Centrosomal protein of 95 kDa (Cep95), Mus musculus

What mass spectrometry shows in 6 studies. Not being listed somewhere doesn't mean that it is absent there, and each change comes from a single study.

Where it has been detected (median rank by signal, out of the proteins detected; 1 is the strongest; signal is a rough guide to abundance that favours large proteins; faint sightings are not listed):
- naive CD4+ T cells — rank 1100 of 4200 (2 studies, 970 to 1200)
- activated CD4+ T cells — rank 1600 of 4800 (1 study)
- NIH-3T3 cells — rank 4400 of 6800 (1 study)
- round spermatids — rank 4900 of 7000 (1 study)
- CD4+ T cells — rank 4900 of 7100 (1 study)

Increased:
- late G1 (high phospho-Rb) vs G0/early G1 (low phospho-Rb) — activated OT-1 CD8 T cells expanded in culture from mouse lymph nodes, fixed and sorted by cell cycle phase — 1.8× (n=3)
- early diplotene vs late pachytene spermatocytes — sorted male germ cells from mouse testis — 1.7× (n=3)

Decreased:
- LPS + IL-4 stimulation vs naive — primary B cells from mouse lymph nodes, activated in culture — 5.3× (n=3)
- activated vs naive — primary B cells from mouse lymph nodes — 1.9× (n=3)
- LPS and IL-4 (24 h) vs naive — CD19+ B cells sorted from lymph nodes of adult C57BL/6 mice — 2.6× (n=3)
- anti-CD40 (40 h) vs naive — B cells purified from lymph nodes of adult C57BL/6 mice — 3× (n=3)
- anti-CD40 + IL-4 (40 h) vs naive — B cells purified from lymph nodes of adult C57BL/6 mice — 21× (n=3)
- anti-IgM (40 h) vs naive — B cells purified from lymph nodes of adult C57BL/6 mice — 6.7× (n=3)
- anti-IgM + anti-CD40 (40 h) vs naive — B cells purified from lymph nodes of adult C57BL/6 mice — 4.4× (n=3); this study has 2 more such comparisons